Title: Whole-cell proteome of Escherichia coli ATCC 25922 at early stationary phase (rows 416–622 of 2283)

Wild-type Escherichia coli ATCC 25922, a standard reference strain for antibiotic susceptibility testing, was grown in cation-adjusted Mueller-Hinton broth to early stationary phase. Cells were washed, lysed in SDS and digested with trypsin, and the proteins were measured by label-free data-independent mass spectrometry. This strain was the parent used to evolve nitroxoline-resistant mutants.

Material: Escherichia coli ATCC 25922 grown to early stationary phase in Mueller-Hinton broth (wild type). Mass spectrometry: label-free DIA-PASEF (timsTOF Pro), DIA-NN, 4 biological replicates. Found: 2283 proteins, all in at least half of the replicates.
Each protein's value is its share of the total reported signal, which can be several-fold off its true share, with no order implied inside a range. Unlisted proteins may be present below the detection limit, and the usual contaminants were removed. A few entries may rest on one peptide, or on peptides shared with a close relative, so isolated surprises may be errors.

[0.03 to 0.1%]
- alaC (Glutamate-pyruvate aminotransferase AlaC) [P77434]
- aldA (Lactaldehyde dehydrogenase) [P25553]
- aroB (3-dehydroquinate synthase) [P07639]
- asnB (Asparagine synthetase B [glutamine-hydrolyzing]) [P22106]
- bamC (Outer membrane protein assembly factor BamC) [P0A903]
- bamD (Outer membrane protein assembly factor BamD) [P0AC02]
- bamE (Outer membrane protein assembly factor BamE) [P0A937]
- bglA (6-phospho-beta-glucosidase BglA) [Q46829]
- cadA (Inducible lysine decarboxylase) [P0A9H3]
- clpA (ATP-dependent Clp protease ATP-binding subunit ClpA) [P0ABH9]
- clpP (ATP-dependent Clp protease proteolytic subunit) [P0A6G7]
- clpX (ATP-dependent Clp protease ATP-binding subunit ClpX) [P0A6H1]
- crl (Sigma factor-binding protein Crl) [P24251]
- cysE (Serine acetyltransferase) [P0A9D4]
- cysI (Sulfite reductase [NADPH] hemoprotein beta-component) [P17846]
- damX (Cell division protein DamX) [P11557]
- dapA (4-hydroxy-tetrahydrodipicolinate synthase) [P0A6L2]
- degQ (Periplasmic pH-dependent serine endoprotease DegQ) [P39099]
- der (GTPase Der) [P0A6P5]
- dld (Quinone-dependent D-lactate dehydrogenase) [P06149]
- dnaN (Beta sliding clamp) [P0A988]
- dolP (Outer membrane lipoprotein DolP) [P64596]
- entA (2,3-dihydro-2,3-dihydroxybenzoate dehydrogenase) [P15047]
- entC (Isochorismate synthase EntC) [P0AEJ2]
- entE (Enterobactin synthase component E) [P10378]
- erpA (Iron-sulfur cluster insertion protein ErpA) [P0ACC3]
- fabH (Beta-ketoacyl-[acyl-carrier-protein] synthase III) [P0A6R0]
- fdoG (Formate dehydrogenase-O major subunit) [P32176]
- fdoH (Formate dehydrogenase-O iron-sulfur subunit) [P0AAJ5]
- feoB (Fe(2+) transporter FeoB) [P33650]
- folX (Dihydroneopterin triphosphate 2'-epimerase) [P0AC19]
- fruA (PTS system fructose-specific EIIB'BC component) [P20966]
- fruK (1-phosphofructokinase) [P0AEW9]
- fucO (Lactaldehyde reductase) [P0A9S1]
- fucU (L-fucose mutarotase) [P0AEN8]
- fumB (Fumarate hydratase class I, anaerobic) [P14407]
- fur (Ferric uptake regulation protein) [P0A9A9]
- glcG (Protein GlcG) [P0AEQ1]
- glgB (1,4-alpha-glucan branching enzyme GlgB) [P07762]
- glk (Glucokinase) [P0A6V8]
- glmM (Phosphoglucosamine mutase) [P31120]
- glmU (Bifunctional protein GlmU) [P0ACC7]
- glnQ (Glutamine transport ATP-binding protein GlnQ) [P10346]
- glyQ (Glycine--tRNA ligase alpha subunit) [P00960]
- gpr (L-glyceraldehyde 3-phosphate reductase) [Q46851]
- gpsA (Glycerol-3-phosphate dehydrogenase [NAD(P)+]) [P0A6S7]
- greA (Transcription elongation factor GreA) [P0A6W5]
- grxC (Glutaredoxin 3) [P0AC62]
- gyrB (DNA gyrase subunit B) [P0AES6]
- hdhA (7alpha-hydroxysteroid dehydrogenase) [P0AET8]
- hemE (Uroporphyrinogen decarboxylase) [P29680]
- hflC (Modulator of FtsH protease HflC) [P0ABC3]
- hisC (Histidinol-phosphate aminotransferase) [P06986]
- hisG (ATP phosphoribosyltransferase) [P60757]
- hisJ (Histidine-binding periplasmic protein) [P0AEU0]
- hldE (Bifunctional protein HldE) [P76658]
- hrpB (ATP-dependent RNA helicase HrpB) [P37024]
- hycE (Formate hydrogenlyase subunit 5) [P16431]
- iadA (Isoaspartyl dipeptidase) [P39377]
- ihfB (Integration host factor subunit beta) [P0A6Y1]
- ilvE (Branched-chain-amino-acid aminotransferase) [P0AB80]
- infA (Translation initiation factor IF-1) [P69222]
- kdgR (HTH-type transcriptional regulator KdgR) [P76268]
- kdpA (Potassium-transporting ATPase potassium-binding subunit) [P03959]
- kdpB (Potassium-transporting ATPase ATP-binding subunit) [P03960]
- ldhA (D-lactate dehydrogenase) [P52643]
- lepA (Elongation factor 4) [P60785]
- lipA (Lipoyl synthase) [P60716]
- lrp (Leucine-responsive regulatory protein) [P0ACJ0]
- lysC (Lysine-sensitive aspartokinase 3) [P08660]
- map (Methionine aminopeptidase) [P0AE18]
- mdoG (Glucans biosynthesis protein G) [P33136]
- melA (Alpha-galactosidase) [P06720]
- metG (Methionine--tRNA ligase) [P00959]
- miaB (tRNA-2-methylthio-N(6)-dimethylallyladenosine synthase) [P0AEI1]
- mioC (Protein MioC) [P03817]
- mog (Molybdopterin adenylyltransferase) [P0AF03]
- mpl (UDP-N-acetylmuramate--L-alanyl-gamma-D-glutamyl-meso-2,6-diaminoheptandioate ligase) [P37773]
- mukB (Chromosome partition protein MukB) [P22523]
- mukE (Chromosome partition protein MukE) [P22524]
- narL (Nitrate/nitrite response regulator protein NarL) [P0AF28]
- nfuA (Fe/S biogenesis protein NfuA) [P63020]
- nlpD (Murein hydrolase activator NlpD) [P0ADA3]
- nrdB (Ribonucleoside-diphosphate reductase 1 subunit beta) [P69924]
- nuoA (NADH-quinone oxidoreductase subunit A) [P0AFC3]
- nuoI (NADH-quinone oxidoreductase subunit I) [P0AFD6]
- nupC (Nucleoside permease NupC) [P0AFF2]
- nusB (Transcription antitermination protein NusB) [P0A780]
- pabB (Aminodeoxychorismate synthase component 1) [P05041]
- panB (3-methyl-2-oxobutanoate hydroxymethyltransferase) [P31057]
- panD (Aspartate 1-decarboxylase) [P0A790]
- pdxB (Erythronate-4-phosphate dehydrogenase) [P05459]
- pdxK (Pyridoxine/pyridoxal/pyridoxamine kinase) [P40191]
- pepT (Peptidase T) [P29745]
- pmbA (Metalloprotease PmbA) [P0AFK0]
- potD (Spermidine/putrescine-binding periplasmic protein) [P0AFK9]
- ppc (Phosphoenolpyruvate carboxylase) [P00864]
- ppiD (Periplasmic chaperone PpiD) [P0ADY1]
- ppx (Exopolyphosphatase) [P0AFL6]
- pqiA (Intermembrane transport protein PqiA) [P0AFL9]
- prfB (Peptide chain release factor RF2) [P07012]
- prlC (Oligopeptidase A) [P27298]
- proQ (RNA chaperone ProQ) [P45577]
- pspE (Thiosulfate sulfurtransferase PspE) [P23857]
- purD (Phosphoribosylamine--glycine ligase) [P15640]
- purF (Amidophosphoribosyltransferase) [P0AG16]
- pyrC (Dihydroorotase) [P05020]
- pyrD (Dihydroorotate dehydrogenase (quinone)) [P0A7E1]
- pyrF (Orotidine 5'-phosphate decarboxylase) [P08244]
- qorA (Quinone oxidoreductase 1) [P28304]
- rhlB (ATP-dependent RNA helicase RhlB) [P0A8J8]
- rnc (Ribonuclease 3) [P0A7Y0]
- rnr (Ribonuclease R) [P21499]
- rph (Truncated inactive ribonuclease PH) [P0CG19]
- rpiA (Ribose-5-phosphate isomerase A) [P0A7Z0]
- rpmE (Large ribosomal subunit protein bL31) [P0A7M9]
- rpoZ (DNA-directed RNA polymerase subunit omega) [P0A800]
- sdhD (Succinate dehydrogenase hydrophobic membrane anchor subunit) [P0AC44]
- secA (Protein translocase subunit SecA) [P10408]
- seqA (Negative modulator of initiation of replication) [P0AFY8]
- slyA (Transcriptional regulator SlyA) [P0A8W2]
- smpB (SsrA-binding protein) [P0A832]
- sseA (3-mercaptopyruvate sulfurtransferase) [P31142]
- surA (Chaperone SurA) [P0ABZ6]
- tar (Methyl-accepting chemotaxis protein II) [P07017]
- tcyJ (L-cystine-binding protein TcyJ) [P0AEM9]
- tnaA (Tryptophanase) [P0A853]
- tolB (Tol-Pal system protein TolB) [P0A855]
- trpS (Tryptophan--tRNA ligase) [P00954]
- usg (USG-1 protein) [P08390]
- valS (Valine--tRNA ligase) [P07118]
- yajQ (Nucleotide-binding protein YajQ) [P0A8E7]
- ybeZ (PhoH-like protein) [P0A9K3]
- ybiB (Uncharacterized protein YbiB) [P30177]
- ybjX (Uncharacterized protein YbjX) [P75829]
- ycdX (Probable phosphatase YcdX) [P75914]
- ycfP (UPF0227 protein YcfP) [P0A8E1]
- yciO (Uncharacterized protein YciO) [P0AFR4]
- ydcY (Uncharacterized protein YdcY) [P64455]
- yeeZ (Protein YeeZ) [P0AD12]
- yeiP (Elongation factor P-like protein) [P0A6N8]
- yfcL (Uncharacterized protein YfcL) [P64540]
- yfeX (Dye-decolorizing peroxidase YfeX) [P76536]
- yfgD (Uncharacterized protein YfgD) [P76569]
- yhfA (Protein YhfA) [P0ADX1]
- yibN (Uncharacterized protein YibN) [P0AG27]
- yqhD (NADPH-dependent aldehyde reductase YqhD) [Q46856]

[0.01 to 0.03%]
- atpE (ATP synthase subunit c) [P68699]
- azoR (FMN-dependent NADH:quinone oxidoreductase) [P41407]
- ccp (Cytochrome c peroxidase Ccp) [P37197]
- chbA (PTS system N,N'-diacetylchitobiose-specific EIIA component) [P69791]
- cmk (Cytidylate kinase) [P0A6I0]
- cra (Catabolite repressor/activator) [P0ACP1]
- cysP (Thiosulfate-binding protein) [P16700]
- dcrB (Inner membrane lipoprotein DcrB) [P0AEE1]
- ddlA (D-alanine--D-alanine ligase A) [P0A6J8]
- def (Peptide deformylase) [P0A6K3]
- dnaJ (Chaperone protein DnaJ) [P08622]
- dsdA (D-serine dehydratase) [P00926]
- dut (Deoxyuridine 5'-triphosphate nucleotidohydrolase) [P06968]
- exbB (Biopolymer transport protein ExbB) [P0ABU7]
- fdhF (Formate dehydrogenase H) [P07658]
- fdx (2Fe-2S ferredoxin) [P0A9R4]
- fre (NAD(P)H-flavin reductase) [P0AEN1]
- glgA (Glycogen synthase) [P0A6U8]
- glnB (Nitrogen regulatory protein P-II 1) [P0A9Z1]
- hchA (Protein/nucleic acid deglycase 1) [P31658]
- hemY (Protein HemY) [P0ACB7]
- iscA (Iron-binding protein IscA) [P0AAC8]
- lpoB (Penicillin-binding protein activator LpoB) [P0AB38]
- lpxA (Acyl-[acyl-carrier-protein]--UDP-N-acetylglucosamine O-acyltransferase) [P0A722]
- ltaE (Low specificity L-threonine aldolase) [P75823]
- manA (Mannose-6-phosphate isomerase) [P00946]
- maoP (Macrodomain Ori protein) [P0ADN2]
- menB (1,4-dihydroxy-2-naphthoyl-CoA synthase) [P0ABU0]
- mrp (Iron-sulfur cluster carrier protein) [P0AF08]
- nadE (NH(3)-dependent NAD(+) synthetase) [P18843]
- pdxJ (Pyridoxine 5'-phosphate synthase) [P0A794]
- pepP (Xaa-Pro aminopeptidase) [P15034]
- phoP (Transcriptional regulatory protein PhoP) [P23836]
- pntA (NAD(P) transhydrogenase subunit alpha) [P07001]
- ptsG (PTS system glucose-specific EIICB component) [P69786]
- purM (Phosphoribosylformylglycinamidine cyclo-ligase) [P08178]
- rdgC (Recombination-associated protein RdgC) [P36767]
- rodZ (Cytoskeleton protein RodZ) [P27434]
- rplW (Large ribosomal subunit protein uL23) [P0ADZ0]
- rraB (Regulator of ribonuclease activity B) [P0AF90]
- secE (Protein translocase subunit SecE) [P0AG96]
- serA (D-3-phosphoglycerate dehydrogenase) [P0A9T0]
- speB (Agmatinase) [P60651]
- srmB (ATP-dependent RNA helicase SrmB) [P21507]
- tdh (L-threonine 3-dehydrogenase) [P07913]
- thrB (Homoserine kinase) [P00547]
- tolQ (Tol-Pal system protein TolQ) [P0ABU9]
- treB (PTS system trehalose-specific EIIBC component) [P36672]
- tsx (Nucleoside-specific channel-forming protein Tsx) [P0A927]
- uxaC (Uronate isomerase) [P0A8G3]
- yaeH (UPF0325 protein YaeH) [P62768]
- yajO (1-deoxyxylulose-5-phosphate synthase YajO) [P77735]
- ybeD (UPF0250 protein YbeD) [P0A8J4]
- ybiS (Probable L,D-transpeptidase YbiS) [P0AAX8]
- yceH (UPF0502 protein YceH) [P29217]
- yciN (Protein YciN) [P0AB61]
- ydgA (Protein YdgA) [P77804]
- yfiF (Uncharacterized tRNA/rRNA methyltransferase YfiF) [P0AGJ5]
- yhiI (Uncharacterized protein YhiI) [P37626]
- yicC (Endoribonuclease YicC) [P23839]